Title: Eggerthella lenta AB8n2 culture supernatant versus uninoculated EDM1 medium with 10 mM acetate, 50 h

Strain AB8n2 of Eggerthella lenta was grown for 50 hours under anaerobic conditions in defined EDM1 medium supplemented with 10 mM acetate. Its supernatant was compared with uninoculated medium. Acetate serves E. lenta as a carbon source, while arginine is catabolized for ATP.

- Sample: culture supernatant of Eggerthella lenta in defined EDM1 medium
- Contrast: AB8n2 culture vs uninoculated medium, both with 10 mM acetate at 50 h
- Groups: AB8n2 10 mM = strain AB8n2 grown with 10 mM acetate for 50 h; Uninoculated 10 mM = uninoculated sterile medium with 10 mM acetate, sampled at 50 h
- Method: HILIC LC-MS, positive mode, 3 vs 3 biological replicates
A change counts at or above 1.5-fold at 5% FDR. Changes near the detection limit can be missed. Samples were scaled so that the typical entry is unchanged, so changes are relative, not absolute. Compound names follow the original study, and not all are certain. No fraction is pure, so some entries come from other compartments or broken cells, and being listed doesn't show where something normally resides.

Of 90 compounds tested, 14 were higher and 4 lower in “AB8n2 10 mM” than in “Uninoculated 10 mM”.

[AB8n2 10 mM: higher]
- Glutamine — 31x, 3/3 agree
- Nicotinamide riboside — 28x, 3/3 agree
- Thymine — 21x, 3/3 agree
- Deoxycytidine — 20x, 3/3 agree
- Ornithine — 20x, 3/3 agree
- Indoleacetic acid — 13x, 3/3 agree
- 5'-Methylthioadenosine — 9.6x, 3/3 agree
- Citrulline — 8.3x, 3/3 agree
- N-Acetyltryptophan — 6.6x, 3/3 agree
- Glutamic acid — 6x, 3/3 agree
- N2-Acetyllysine — 5x, 3/3 agree
- Deoxyguanosine — 4.2x, 3/3 agree
- Lysine — 2.5x, 3/3 agree

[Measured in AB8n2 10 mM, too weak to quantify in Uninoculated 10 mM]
- Inosine — 3/3 replicates

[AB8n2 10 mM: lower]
- Guanine — 11x, 3/3 agree
- Glu-Pro — 5.6x, 3/3 agree
- Pantothenic acid — 5.5x, 3/3 agree
- Arginine — 3.1x, 3/3 agree

Among the largest increases are glutamine, nicotinamide riboside, thymine and deoxycytidine, along with ornithine and citrulline from arginine breakdown. Arginine itself is about threefold lower than in sterile medium, and pantothenic acid is also depleted.